**Tssc4 U5 small nuclear ribonucleoprotein TSSC4, Rattus norvegicus [Q5XIB1]**

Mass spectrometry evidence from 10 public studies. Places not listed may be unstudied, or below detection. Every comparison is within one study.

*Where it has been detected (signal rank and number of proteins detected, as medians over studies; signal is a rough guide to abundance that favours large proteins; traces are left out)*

PC12 cells [#1500 of 3900 (1 study)]
spinal cord [#2700 of 7100 (1 study)]
liver [#2500 of 4800 (2 studies, 1200 to 3700)]
INS-1E cells [#3600 of 10000 (1 study)]
INS-1 cells [#2600 of 5000 (1 study)]
cultured neuronal cells [#3400 of 6300 (1 study)]
testis [#3400 of 5600 (1 study)]
heart primordium [#4200 of 7200 (1 study)]
primitive heart tube [#4400 of 7100 (1 study)]

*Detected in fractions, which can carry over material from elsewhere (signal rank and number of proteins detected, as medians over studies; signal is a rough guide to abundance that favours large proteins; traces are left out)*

INS-1E cells, cytoplasm [#1700 of 6800 (1 study)]

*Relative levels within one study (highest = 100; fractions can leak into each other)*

fractions of INS-1E cells: cytoplasm 100, nucleus 33, whole 32, membranes 20

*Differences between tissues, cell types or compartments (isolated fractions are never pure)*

cytoplasm vs total lysate — Rattus norvegicus INS-1E cells — 2.3x higher (n=3)
membrane fraction vs total lysate — Rattus norvegicus INS-1E cells — 1.7x lower (n=3)

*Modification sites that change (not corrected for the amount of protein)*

S190 phosphorylation (Q5XIB1): hyperosmotic stress vs untreated — differentiated rat L6 myotubes — 2.8x higher (n=3)